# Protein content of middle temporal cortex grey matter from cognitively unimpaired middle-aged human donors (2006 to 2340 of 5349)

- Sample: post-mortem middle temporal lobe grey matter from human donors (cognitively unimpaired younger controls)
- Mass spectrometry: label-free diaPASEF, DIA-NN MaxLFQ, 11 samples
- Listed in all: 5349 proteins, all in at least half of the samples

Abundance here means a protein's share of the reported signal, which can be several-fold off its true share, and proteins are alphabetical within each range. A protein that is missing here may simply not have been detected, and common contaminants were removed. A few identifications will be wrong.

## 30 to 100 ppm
{"gene_name": "AARSD1", "protein": "Alanyl-tRNA editing protein Aarsd1"}
{"gene_name": "ABCB8", "protein": "Mitochondrial potassium channel ATP-binding subunit"}
{"gene_name": "ABCF1", "protein": "ATP-binding cassette sub-family F member 1"}
{"gene_name": "ABHD12", "protein": "Lysophosphatidylserine lipase ABHD12"}
{"gene_name": "ABRAXAS2", "protein": "BRISC complex subunit Abraxas 2"}
{"gene_name": "ACAA1", "protein": "3-ketoacyl-CoA thiolase, peroxisomal"}
{"gene_name": "ACACA", "protein": "Acetyl-CoA carboxylase 1"}
{"gene_name": "ACAN", "protein": "Aggrecan core protein"}
{"gene_name": "ACAT2", "protein": "Acetyl-CoA acetyltransferase, cytosolic"}
{"gene_name": "ACOT8", "protein": "Acyl-coenzyme A thioesterase 8"}
{"gene_name": "ACYP2", "protein": "Acylphosphatase-2"}
{"gene_name": "ADAM10", "protein": "Disintegrin and metalloproteinase domain-containing protein 10"}
{"gene_name": "ADCY9", "protein": "Adenylate cyclase type 9"}
{"gene_name": "ADO", "protein": "2-aminoethanethiol dioxygenase"}
{"gene_name": "AGPAT3", "protein": "1-acyl-sn-glycerol-3-phosphate acyltransferase gamma"}
{"gene_name": "AGPS", "protein": "Alkyldihydroxyacetonephosphate synthase, peroxisomal"}
{"gene_name": "AIDA", "protein": "Axin interactor, dorsalization-associated protein"}
{"gene_name": "AIMP1", "protein": "Aminoacyl tRNA synthase complex-interacting multifunctional protein 1"}
{"gene_name": "AKR1C2", "protein": "Aldo-keto reductase family 1 member C2"}
{"gene_name": "AKR1C3", "protein": "Aldo-keto reductase family 1 member C3"}
{"gene_name": "ALDH1A1", "protein": "Aldehyde dehydrogenase 1A1"}
{"gene_name": "ANKRD29", "protein": "Ankyrin repeat domain-containing protein 29"}
{"gene_name": "ANLN", "protein": "Anillin"}
{"gene_name": "ANXA3", "protein": "Annexin A3"}
{"gene_name": "AP3M1", "protein": "AP-3 complex subunit mu-1"}
{"gene_name": "ARFGAP2", "protein": "ADP-ribosylation factor GTPase-activating protein 2"}
{"gene_name": "ARFGEF2", "protein": "Brefeldin A-inhibited guanine nucleotide-exchange protein 2"}
{"gene_name": "ARHGAP35", "protein": "Rho GTPase-activating protein 35"}
{"gene_name": "ARHGEF12", "protein": "Rho guanine nucleotide exchange factor 12"}
{"gene_name": "ARHGEF6", "protein": "Rho guanine nucleotide exchange factor 6"}
{"gene_name": "ARMT1", "protein": "Damage-control phosphatase ARMT1"}
{"gene_name": "ARRB1", "protein": "Beta-arrestin-1"}
{"gene_name": "ASNS", "protein": "Asparagine synthetase [glutamine-hydrolyzing]"}
{"gene_name": "ATP5PF", "protein": "ATP synthase peripheral stalk subunit F6, mitochondrial"}
{"gene_name": "ATPAF1", "protein": "Isoform of Q5TC12, ATP synthase mitochondrial F1 complex assembly factor 1"}
{"gene_name": "B4GAT1", "protein": "Beta-1,4-glucuronyltransferase 1"}
{"gene_name": "BCAT1", "protein": "Branched-chain-amino-acid aminotransferase, cytosolic"}
{"gene_name": "BCKDHB", "protein": "2-oxoisovalerate dehydrogenase subunit beta, mitochondrial"}
{"gene_name": "BCL2L2", "protein": "Bcl-2-like protein 2"}
{"gene_name": "BCLAF1", "protein": "Bcl-2-associated transcription factor 1"}
{"gene_name": "BCS1L", "protein": "Mitochondrial chaperone BCS1"}
{"gene_name": "BLMH", "protein": "Bleomycin hydrolase"}
{"gene_name": "BPHL", "protein": "Serine hydrolase BPHL"}
{"gene_name": "BRK1", "protein": "Protein BRICK1"}
{"gene_name": "BROX", "protein": "BRO1 domain-containing protein BROX"}
{"gene_name": "C11orf68", "protein": "UPF0696 protein C11orf68"}
{"gene_name": "C1QB", "protein": "Complement C1q subcomponent subunit B"}
{"gene_name": "C2CD2L", "protein": "Phospholipid transfer protein C2CD2L"}
{"gene_name": "C2CD4C", "protein": "C2 calcium-dependent domain-containing protein 4C"}
{"gene_name": "CACNA2D3", "protein": "Voltage-dependent calcium channel subunit alpha-2/delta-3"}
{"gene_name": "CALB1", "protein": "Calbindin"}
{"gene_name": "CAMSAP3", "protein": "Calmodulin-regulated spectrin-associated protein 3"}
{"gene_name": "CAPN5", "protein": "Calpain-5"}
{"gene_name": "CBARP", "protein": "Voltage-dependent calcium channel beta subunit-associated regulatory protein"}
{"gene_name": "CCDC92", "protein": "Coiled-coil domain-containing protein 92"}
{"gene_name": "CDC42EP4", "protein": "Cdc42 effector protein 4"}
{"gene_name": "CDK14", "protein": "Cyclin-dependent kinase 14"}
{"gene_name": "CHDH", "protein": "Choline dehydrogenase, mitochondrial"}
{"gene_name": "CHRM1", "protein": "Muscarinic acetylcholine receptor M1"}
{"gene_name": "CLASP1", "protein": "CLIP-associating protein 1"}
{"gene_name": "CLCN6", "protein": "H(+)/Cl(-) exchange transporter 6"}
{"gene_name": "CLDND1", "protein": "Claudin domain-containing protein 1"}
{"gene_name": "CLINT1", "protein": "Clathrin interactor 1"}
{"gene_name": "CLPB", "protein": "Mitochondrial disaggregase"}
{"gene_name": "CNKSR2", "protein": "Isoform of Q8WXI2, Connector enhancer of kinase suppressor of Ras 2"}
{"gene_name": "CNNM1", "protein": "Metal transporter CNNM1"}
{"gene_name": "COMMD1", "protein": "COMM domain-containing protein 1"}
{"gene_name": "COMMD10", "protein": "COMM domain-containing protein 10"}
{"gene_name": "COPG1", "protein": "Coatomer subunit gamma-1"}
{"gene_name": "COPS7B", "protein": "COP9 signalosome complex subunit 7b"}
{"gene_name": "COPZ1", "protein": "Coatomer subunit zeta-1"}
{"gene_name": "COQ6", "protein": "Ubiquinone biosynthesis monooxygenase COQ6, mitochondrial"}
{"gene_name": "COQ7", "protein": "NADPH-dependent 3-demethoxyubiquinone 3-hydroxylase, mitochondrial"}
{"gene_name": "COQ8A", "protein": "Atypical kinase COQ8A, mitochondrial"}
{"gene_name": "CORO7", "protein": "Coronin-7"}
{"gene_name": "CPT2", "protein": "Carnitine O-palmitoyltransferase 2, mitochondrial"}
{"gene_name": "CRACDL", "protein": "CRACD-like protein"}
{"gene_name": "CTIF", "protein": "CBP80/20-dependent translation initiation factor"}
{"gene_name": "CUL1", "protein": "Cullin-1"}
{"gene_name": "CUTA", "protein": "Protein CutA"}
{"gene_name": "CYLD", "protein": "Ubiquitin carboxyl-terminal hydrolase CYLD"}
{"gene_name": "DAAM1", "protein": "Disheveled-associated activator of morphogenesis 1"}
{"gene_name": "DENND4B", "protein": "DENN domain-containing protein 4B"}
{"gene_name": "DGKE", "protein": "Diacylglycerol kinase epsilon"}
{"gene_name": "DGKQ", "protein": "Diacylglycerol kinase theta"}
{"gene_name": "DHX30", "protein": "ATP-dependent RNA helicase DHX30"}
{"gene_name": "DIP2B", "protein": "Disco-interacting protein 2 homolog B"}
{"gene_name": "DIP2C", "protein": "Isoform of Q9Y2E4, Disco interacting protein 2 homolog C"}
{"gene_name": "DLGAP2", "protein": "Disks large-associated protein 2"}
{"gene_name": "DNAJA4", "protein": "DnaJ homolog subfamily A member 4"}
{"gene_name": "DNPEP", "protein": "Aspartyl aminopeptidase"}
{"gene_name": "DOC2A", "protein": "Double C2-like domain-containing protein alpha"}
{"gene_name": "DRG1", "protein": "Developmentally-regulated GTP-binding protein 1"}
{"gene_name": "DRG2", "protein": "Developmentally-regulated GTP-binding protein 2"}
{"gene_name": "DYNC1I2", "protein": "Cytoplasmic dynein 1 intermediate chain 2"}
{"gene_name": "EIF2A", "protein": "Eukaryotic translation initiation factor 2A"}
{"gene_name": "EIF2S2", "protein": "Eukaryotic translation initiation factor 2 subunit 2"}
{"gene_name": "EIF3B", "protein": "Eukaryotic translation initiation factor 3 subunit B"}
{"gene_name": "EIF3H", "protein": "Eukaryotic translation initiation factor 3 subunit H"}
{"gene_name": "EIF3J", "protein": "Eukaryotic translation initiation factor 3 subunit J"}
{"gene_name": "EIF4B", "protein": "Eukaryotic translation initiation factor 4B"}
{"gene_name": "EIF4G2", "protein": "Eukaryotic translation initiation factor 4 gamma 2"}
{"gene_name": "EIF6", "protein": "Eukaryotic translation initiation factor 6"}
{"gene_name": "EMC2", "protein": "ER membrane protein complex subunit 2"}
{"gene_name": "EMC3", "protein": "ER membrane protein complex subunit 3"}
{"gene_name": "EMC8", "protein": "ER membrane protein complex subunit 8"}
{"gene_name": "EPM2AIP1", "protein": "EPM2A-interacting protein 1"}
{"gene_name": "EPN2", "protein": "Epsin-2"}
{"gene_name": "EWSR1", "protein": "RNA-binding protein EWS"}
{"gene_name": "EXOC5", "protein": "Exocyst complex component 5"}
{"gene_name": "EXOC8", "protein": "Exocyst complex component 8"}
{"gene_name": "EXOG", "protein": "Nuclease EXOG, mitochondrial"}
{"gene_name": "FAM131B", "protein": "Protein FAM131B"}
{"gene_name": "FAM169A", "protein": "Soluble lamin-associated protein of 75 kDa"}
{"gene_name": "FAM171B", "protein": "Protein FAM171B"}
{"gene_name": "FAM81A", "protein": "Protein FAM81A"}
{"gene_name": "FBXO44", "protein": "F-box only protein 44"}
{"gene_name": "FDXR", "protein": "NADPH:adrenodoxin oxidoreductase, mitochondrial"}
{"gene_name": "FERMT2", "protein": "Fermitin family homolog 2"}
{"gene_name": "FN3KRP", "protein": "Ketosamine-3-kinase"}
{"gene_name": "FRRS1L", "protein": "DOMON domain-containing protein FRRS1L"}
{"gene_name": "GAK", "protein": "Cyclin-G-associated kinase"}
{"gene_name": "GALK1", "protein": "Galactokinase"}
{"gene_name": "GCA", "protein": "Grancalcin"}
{"gene_name": "GEMIN5", "protein": "Gem-associated protein 5"}
{"gene_name": "GET4", "protein": "Golgi to ER traffic protein 4 homolog"}
{"gene_name": "GLRX3", "protein": "Glutaredoxin-3"}
{"gene_name": "GLTP", "protein": "Glycolipid transfer protein"}
{"gene_name": "GNG12", "protein": "Guanine nucleotide-binding protein G(I)/G(S)/G(O) subunit gamma-12"}
{"gene_name": "GOLGA7", "protein": "Golgin subfamily A member 7"}
{"gene_name": "GOLGA7B", "protein": "Golgin subfamily A member 7B"}
{"gene_name": "GORASP2", "protein": "Golgi reassembly-stacking protein 2"}
{"gene_name": "GPC1", "protein": "Glypican-1"}
{"gene_name": "GRSF1", "protein": "G-rich sequence factor 1"}
{"gene_name": "GSDME", "protein": "Gasdermin-E"}
{"gene_name": "GUCY1A2", "protein": "Guanylate cyclase soluble subunit alpha-2"}
{"gene_name": "HBG1", "protein": "Hemoglobin subunit gamma-1"}
{"gene_name": "HCN1", "protein": "Potassium/sodium hyperpolarization-activated cyclic nucleotide-gated channel 1"}
{"gene_name": "HDHD3", "protein": "Haloacid dehalogenase-like hydrolase domain-containing protein 3"}
{"gene_name": "HIP1R", "protein": "Huntingtin-interacting protein 1-related protein"}
{"gene_name": "HNRNPAB", "protein": "Heterogeneous nuclear ribonucleoprotein A/B"}
{"gene_name": "IGHA1", "protein": "Immunoglobulin heavy constant alpha 1"}
{"gene_name": "INTS3", "protein": "Integrator complex subunit 3"}
{"gene_name": "IRS2", "protein": "Insulin receptor substrate 2"}
{"gene_name": "ITGAM", "protein": "Integrin alpha-M"}
{"gene_name": "ITGB1", "protein": "Integrin beta-1"}
{"gene_name": "KATNAL1", "protein": "Katanin p60 ATPase-containing subunit A-like 1"}
{"gene_name": "KCTD8", "protein": "BTB/POZ domain-containing protein KCTD8"}
{"gene_name": "KIAA1217", "protein": "Sickle tail protein homolog"}
{"gene_name": "KIF3A", "protein": "Kinesin-like protein KIF3A"}
{"gene_name": "KTN1", "protein": "Kinectin"}
{"gene_name": "L2HGDH", "protein": "L-2-hydroxyglutarate dehydrogenase, mitochondrial"}
{"gene_name": "LAMC1", "protein": "Laminin subunit gamma-1"}
{"gene_name": "LARS2", "protein": "Leucine--tRNA ligase, mitochondrial"}
{"gene_name": "LGALS3BP", "protein": "Galectin-3-binding protein"}
{"gene_name": "LMAN1", "protein": "Protein ERGIC-53"}
{"gene_name": "LMBRD2", "protein": "G-protein coupled receptor-associated protein LMBRD2"}
{"gene_name": "LMO7", "protein": "Isoform of Q8WWI1, LIM domain 7"}
{"gene_name": "LPCAT4", "protein": "Lysophospholipid acyltransferase LPCAT4"}
{"gene_name": "LRRC40", "protein": "Leucine-rich repeat-containing protein 40"}
{"gene_name": "MAGI2", "protein": "Membrane-associated guanylate kinase, WW and PDZ domain-containing protein 2"}
{"gene_name": "MAP1LC3B2", "protein": "Microtubule-associated protein 1 light chain 3 beta 2"}
{"gene_name": "MAP4", "protein": "Microtubule-associated protein 4"}
{"gene_name": "MAP6D1", "protein": "MAP6 domain-containing protein 1"}
{"gene_name": "MARCKSL1", "protein": "MARCKS-related protein"}
{"gene_name": "MCAM", "protein": "Cell surface glycoprotein MUC18"}
{"gene_name": "MCCC1", "protein": "Methylcrotonoyl-CoA carboxylase subunit alpha, mitochondrial"}
{"gene_name": "MCTS1", "protein": "Malignant T-cell-amplified sequence 1"}
{"gene_name": "MECP2", "protein": "Methyl-CpG-binding protein 2"}
{"gene_name": "MON2", "protein": "Isoform of Q7Z3U7, Protein MON2 homolog"}
{"gene_name": "MPDU1", "protein": "Mannose-P-dolichol utilization defect 1 protein"}
{"gene_name": "MROH1", "protein": "Maestro heat-like repeat-containing protein family member 1"}
{"gene_name": "MRPL53", "protein": "Large ribosomal subunit protein mL53"}
{"gene_name": "MRRF", "protein": "Ribosome-recycling factor, mitochondrial"}
{"gene_name": "MTDH", "protein": "Protein LYRIC"}
{"gene_name": "MTMR2", "protein": "Phosphatidylinositol-3,5-bisphosphate 3-phosphatase MTMR2"}
{"gene_name": "MTX3", "protein": "Metaxin-3"}
{"gene_name": "MVP", "protein": "Major vault protein"}
{"gene_name": "MYO1D", "protein": "Unconventional myosin-Id"}
{"gene_name": "NAT8L", "protein": "N-acetylaspartate synthetase"}
{"gene_name": "NAXE", "protein": "NAD(P)H-hydrate epimerase"}
{"gene_name": "NCLN", "protein": "BOS complex subunit NCLN"}
{"gene_name": "NCSTN", "protein": "Nicastrin"}
{"gene_name": "NDEL1", "protein": "Nuclear distribution protein nudE-like 1"}
{"gene_name": "NLGN2", "protein": "Neuroligin-2"}
{"gene_name": "NLGN4Y", "protein": "Neuroligin-4, Y-linked"}
{"gene_name": "NLN", "protein": "Neurolysin, mitochondrial"}
{"gene_name": "NMT1", "protein": "Glycylpeptide N-tetradecanoyltransferase 1"}
{"gene_name": "NT5E", "protein": "5'-nucleotidase"}
{"gene_name": "NTNG2", "protein": "Netrin-G2"}
{"gene_name": "NTRK3", "protein": "NT-3 growth factor receptor"}
{"gene_name": "NUCKS1", "protein": "Nuclear ubiquitous casein and cyclin-dependent kinase substrate 1"}
{"gene_name": "OAT", "protein": "Ornithine aminotransferase, mitochondrial"}
{"gene_name": "OSBP", "protein": "Oxysterol-binding protein 1"}
{"gene_name": "P2RX7", "protein": "P2X purinoceptor 7"}
{"gene_name": "PAK3", "protein": "Serine/threonine-protein kinase PAK 3"}
{"gene_name": "PCYOX1L", "protein": "Prenylcysteine oxidase 1-like"}
{"gene_name": "PDE12", "protein": "2',5'-phosphodiesterase 12"}
{"gene_name": "PDF", "protein": "Peptide deformylase, mitochondrial"}
{"gene_name": "PFDN1", "protein": "Prefoldin subunit 1"}
{"gene_name": "PFDN5", "protein": "Prefoldin subunit 5"}
{"gene_name": "PFKFB2", "protein": "6-phosphofructo-2-kinase/fructose-2,6-bisphosphatase 2"}
{"gene_name": "PGM2", "protein": "Phosphopentomutase"}
{"gene_name": "PHKA1", "protein": "Phosphorylase b kinase regulatory subunit alpha, skeletal muscle isoform"}
{"gene_name": "PIK3C3", "protein": "Phosphatidylinositol 3-kinase catalytic subunit type 3"}
{"gene_name": "PIK3R4", "protein": "Phosphoinositide 3-kinase regulatory subunit 4"}
{"gene_name": "PITRM1", "protein": "Presequence protease, mitochondrial"}
{"gene_name": "PLCL2", "protein": "Inactive phospholipase C-like protein 2"}
{"gene_name": "PLEKHA6", "protein": "Isoform of Q9Y2H5, Pleckstrin homology domain containing A6"}
{"gene_name": "PMPCB", "protein": "Mitochondrial-processing peptidase subunit beta"}
{"gene_name": "PNN", "protein": "Pinin"}
{"gene_name": "PNPLA6", "protein": "Patatin-like phospholipase domain-containing protein 6"}
{"gene_name": "POMGNT2", "protein": "Protein O-linked-mannose beta-1,4-N-acetylglucosaminyltransferase 2"}
{"gene_name": "PPP2R5B", "protein": "Serine/threonine-protein phosphatase 2A 56 kDa regulatory subunit beta isoform"}
{"gene_name": "PREB", "protein": "Guanine nucleotide-exchange factor SEC12"}
{"gene_name": "PRKAA1", "protein": "5'-AMP-activated protein kinase catalytic subunit alpha-1"}
{"gene_name": "PRMT1", "protein": "Protein arginine N-methyltransferase 1"}
{"gene_name": "PRMT5", "protein": "Protein arginine N-methyltransferase 5"}
{"gene_name": "PRODH", "protein": "Proline dehydrogenase 1, mitochondrial"}
{"gene_name": "PSMD7", "protein": "26S proteasome non-ATPase regulatory subunit 7"}
{"gene_name": "PTBP2", "protein": "Polypyrimidine tract-binding protein 2"}
{"gene_name": "PTK2", "protein": "Isoform of Q05397, non-specific protein-tyrosine kinase"}
{"gene_name": "PTPN9", "protein": "Tyrosine-protein phosphatase non-receptor type 9"}
{"gene_name": "PTRHD1", "protein": "Putative peptidyl-tRNA hydrolase PTRHD1"}
{"gene_name": "QARS1", "protein": "Glutamine--tRNA ligase"}
{"gene_name": "QNG1", "protein": "Queuosine 5'-phosphate N-glycosylase/hydrolase"}
{"gene_name": "RAB24", "protein": "Ras-related protein Rab-24"}
{"gene_name": "RAB33A", "protein": "Ras-related protein Rab-33A"}
{"gene_name": "RAB33B", "protein": "Ras-related protein Rab-33B"}
{"gene_name": "RAB37", "protein": "Ras-related protein Rab-37"}
{"gene_name": "RAB3B", "protein": "Ras-related protein Rab-3B"}
{"gene_name": "RABGAP1", "protein": "Rab GTPase-activating protein 1"}
{"gene_name": "RABGEF1", "protein": "Rab5 GDP/GTP exchange factor"}
{"gene_name": "RABGGTA", "protein": "Geranylgeranyl transferase type-2 subunit alpha"}
{"gene_name": "RAD23A", "protein": "UV excision repair protein RAD23 homolog A"}
{"gene_name": "RANBP6", "protein": "Ran-binding protein 6"}
{"gene_name": "RANGAP1", "protein": "Ran GTPase-activating protein 1"}
{"gene_name": "RAP2C", "protein": "Ras-related protein Rap-2c"}
{"gene_name": "RAPGEF4", "protein": "Rap guanine nucleotide exchange factor 4"}
{"gene_name": "RASA1", "protein": "Ras GTPase-activating protein 1"}
{"gene_name": "RASAL1", "protein": "RasGAP-activating-like protein 1"}
{"gene_name": "RASGRF2", "protein": "Ras-specific guanine nucleotide-releasing factor 2"}
{"gene_name": "RCN1", "protein": "Reticulocalbin-1"}
{"gene_name": "RDH13", "protein": "Retinol dehydrogenase 13"}
{"gene_name": "RFTN1", "protein": "Raftlin"}
{"gene_name": "RGS17", "protein": "Regulator of G-protein signaling 17"}
{"gene_name": "RGS20", "protein": "Regulator of G-protein signaling 20"}
{"gene_name": "RIC8A", "protein": "Chaperone Ric-8A"}
{"gene_name": "RIMBP2", "protein": "RIMS-binding protein 2"}
{"gene_name": "RIMS3", "protein": "Regulating synaptic membrane exocytosis protein 3"}
{"gene_name": "RNF11", "protein": "RING finger protein 11"}
{"gene_name": "RPL18A", "protein": "Large ribosomal subunit protein eL20"}
{"gene_name": "RPL36", "protein": "Large ribosomal subunit protein eL36"}
{"gene_name": "RPS15", "protein": "Small ribosomal subunit protein uS19"}
{"gene_name": "RPS17", "protein": "Small ribosomal subunit protein eS17"}
{"gene_name": "RPS24", "protein": "Small ribosomal subunit protein eS24"}
{"gene_name": "RPS5", "protein": "Small ribosomal subunit protein uS7"}
{"gene_name": "RRBP1", "protein": "Ribosome-binding protein 1"}
{"gene_name": "RTN4RL2", "protein": "Reticulon-4 receptor-like 2"}
{"gene_name": "SACS", "protein": "Sacsin"}
{"gene_name": "SAE1", "protein": "SUMO-activating enzyme subunit 1"}
{"gene_name": "SBF2", "protein": "Myotubularin-related protein 13"}
{"gene_name": "SCD5", "protein": "Stearoyl-CoA desaturase 5"}
{"gene_name": "SCG3", "protein": "Secretogranin-3"}
{"gene_name": "SCP2", "protein": "Sterol carrier protein 2"}
{"gene_name": "SCRIB", "protein": "Protein scribble homolog"}
{"gene_name": "SCYL1", "protein": "N-terminal kinase-like protein"}
{"gene_name": "SEC61B", "protein": "Protein transport protein Sec61 subunit beta"}
{"gene_name": "SERPINF1", "protein": "Pigment epithelium-derived factor"}
{"gene_name": "SEZ6L2", "protein": "Seizure 6-like protein 2"}
{"gene_name": "SIGMAR1", "protein": "Sigma non-opioid intracellular receptor 1"}
{"gene_name": "SIK3", "protein": "Serine/threonine-protein kinase SIK3"}
{"gene_name": "SLC25A24", "protein": "Mitochondrial adenyl nucleotide antiporter SLC25A24"}
{"gene_name": "SLC25A36", "protein": "Solute carrier family 25 member 36"}
{"gene_name": "SLC25A46", "protein": "Mitochondrial outer membrane protein SLC25A46"}
{"gene_name": "SLC30A9", "protein": "Proton-coupled zinc antiporter SLC30A9, mitochondrial"}
{"gene_name": "SLC9A1", "protein": "Sodium/hydrogen exchanger 1"}
{"gene_name": "SLK", "protein": "STE20-like serine/threonine-protein kinase"}
{"gene_name": "SMC1A", "protein": "Structural maintenance of chromosomes protein 1A"}
{"gene_name": "SMIM20", "protein": "Small integral membrane protein 20"}
{"gene_name": "SNTB2", "protein": "Beta-2-syntrophin"}
{"gene_name": "SNU13", "protein": "Isoform of P55769, Ribonucloprotein"}
{"gene_name": "SNX30", "protein": "Sorting nexin-30"}
{"gene_name": "SORL1", "protein": "Sortilin-related receptor"}
{"gene_name": "SPART", "protein": "Spartin"}
{"gene_name": "SRGAP1", "protein": "SLIT-ROBO Rho GTPase-activating protein 1"}
{"gene_name": "SRSF9", "protein": "Serine/arginine-rich splicing factor 9"}
{"gene_name": "SSB", "protein": "Lupus La protein"}
{"gene_name": "STK24", "protein": "Serine/threonine-protein kinase 24"}
{"gene_name": "STRN3", "protein": "Striatin-3"}
{"gene_name": "STT3A", "protein": "Dolichyl-diphosphooligosaccharide--protein glycosyltransferase subunit STT3A"}
{"gene_name": "SYNJ2BP-COX16", "protein": "SYNJ2BP-COX16 readthrough, Cytochrome c oxidase assembly protein COX16 homolog, mitochondrial"}
{"gene_name": "TACO1", "protein": "Translational activator of cytochrome c oxidase 1"}
{"gene_name": "TAGLN2", "protein": "Transgelin-2"}
{"gene_name": "TANC2", "protein": "Isoform of Q9HCD6, Tetratricopeptide repeat, ankyrin repeat and coiled-coil containing 2"}
{"gene_name": "TARS3", "protein": "Threonine--tRNA ligase 2, cytoplasmic"}
{"gene_name": "TF", "protein": "Serotransferrin"}
{"gene_name": "THNSL1", "protein": "Threonine synthase-like 1"}
{"gene_name": "TIAM2", "protein": "Rho guanine nucleotide exchange factor TIAM2"}
{"gene_name": "TIMM13", "protein": "Mitochondrial import inner membrane translocase subunit Tim13"}
{"gene_name": "TJP1", "protein": "Isoform of Q07157, Tight junction protein 1"}
{"gene_name": "TKFC", "protein": "Triokinase/FMN cyclase"}
{"gene_name": "TM7SF2", "protein": "Delta(14)-sterol reductase TM7SF2"}
{"gene_name": "TMED4", "protein": "Transmembrane emp24 domain-containing protein 4"}
{"gene_name": "TMEM167A", "protein": "Protein kish-A"}
{"gene_name": "TMEM205", "protein": "Transmembrane protein 205"}
{"gene_name": "TMEM245", "protein": "Transmembrane protein 245"}
{"gene_name": "TMX1", "protein": "Thioredoxin-related transmembrane protein 1"}
{"gene_name": "TNPO1", "protein": "Transportin-1"}
{"gene_name": "TOMM40", "protein": "Mitochondrial import receptor subunit TOM40 homolog"}
{"gene_name": "TOMM40L", "protein": "Mitochondrial import receptor subunit TOM40B"}
{"gene_name": "TP53I11", "protein": "Tumor protein p53-inducible protein 11"}
{"gene_name": "TRA2B", "protein": "Transformer-2 protein homolog beta"}
{"gene_name": "TRAPPC1", "protein": "Trafficking protein particle complex subunit 1"}
{"gene_name": "TRAPPC6B", "protein": "Trafficking protein particle complex subunit 6B"}
{"gene_name": "TRIO", "protein": "Triple functional domain protein"}
{"gene_name": "TSC22D1", "protein": "TSC22 domain family protein 1"}
{"gene_name": "TTC1", "protein": "Tetratricopeptide repeat protein 1"}
{"gene_name": "TTLL12", "protein": "Tubulin--tyrosine ligase-like protein 12"}
{"gene_name": "TTPAL", "protein": "Alpha-tocopherol transfer protein-like"}
{"gene_name": "TUBG2", "protein": "Tubulin gamma-2 chain"}
{"gene_name": "TWF2", "protein": "Twinfilin-2"}
{"gene_name": "TXNDC5", "protein": "Thioredoxin domain-containing protein 5"}
{"gene_name": "U2AF1", "protein": "Splicing factor U2AF 35 kDa subunit"}
{"gene_name": "UBE4A", "protein": "Ubiquitin conjugation factor E4 A"}
{"gene_name": "UBL4A", "protein": "Ubiquitin-like protein 4A"}
{"gene_name": "UBTF", "protein": "Nucleolar transcription factor 1"}
{"gene_name": "UCHL3", "protein": "Ubiquitin carboxyl-terminal hydrolase isozyme L3"}
{"gene_name": "USP11", "protein": "Ubiquitin carboxyl-terminal hydrolase 11"}
{"gene_name": "UVRAG", "protein": "UV radiation resistance-associated gene protein"}
{"gene_name": "VPS11", "protein": "Isoform of Q9H270, Vacuolar protein sorting-associated protein 11 homolog"}
{"gene_name": "VPS13A", "protein": "Intermembrane lipid transfer protein VPS13A"}
{"gene_name": "VPS18", "protein": "Vacuolar protein sorting-associated protein 18 homolog"}
{"gene_name": "VPS33B", "protein": "Vacuolar protein sorting-associated protein 33B"}
{"gene_name": "VTI1B", "protein": "Vesicle transport through interaction with t-SNAREs homolog 1B"}